## PCN WD repeat-containing protein PCN, Arabidopsis thaliana

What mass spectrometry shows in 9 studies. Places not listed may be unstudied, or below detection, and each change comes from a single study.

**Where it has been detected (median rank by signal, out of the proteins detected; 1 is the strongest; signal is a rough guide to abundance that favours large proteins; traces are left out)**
mature pollen [no. 2200 of 3700 (1 study)]
root [no. 4600 of 7600 (3 studies, 230 to 5500)]

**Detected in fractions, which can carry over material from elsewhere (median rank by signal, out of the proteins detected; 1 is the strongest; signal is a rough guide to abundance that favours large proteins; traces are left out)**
inflorescence, nuclei-enriched extract [no. 770 of 3200 (1 study)]

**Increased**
phosphate vs phosphate-starved [Arabidopsis thaliana suspension cell cultures]: 2.2x (n=4)
imbibed (48 h) vs after-ripened seeds, monosomal fraction [seeds of Arabidopsis thaliana accession Col-0]: 3.7x (n=3)

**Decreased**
nitrogen starvation vs control with nitrogen, in atg8 nine-gene mutant [Arabidopsis thaliana plants]: 9.2x (n=4)

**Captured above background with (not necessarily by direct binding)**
VRN1-FLAG line #37 IP vs IP in wild type without the transgene [anti-FLAG immunoprecipitates from crosslinked nuclei of Arabidopsis thaliana seedlings]: 4.8x (n=2)